## A0A0D9RWY2, MGS domain-containing protein, Chlorocebus sabaeus

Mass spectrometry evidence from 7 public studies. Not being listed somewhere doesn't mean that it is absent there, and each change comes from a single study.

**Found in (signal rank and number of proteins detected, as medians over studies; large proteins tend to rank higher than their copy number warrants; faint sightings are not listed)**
COS-7 cells	rank 440 of 7900 (1 study)
Vero E6 cells (Chlorocebus sabaeus with Severe acute respiratory syndrome coronavirus 2)	rank 470 of 2900 (6 studies, 250 to 1800)
Vero E6 cells	rank 1500 of 5100 (2 studies, 1300 to 1700)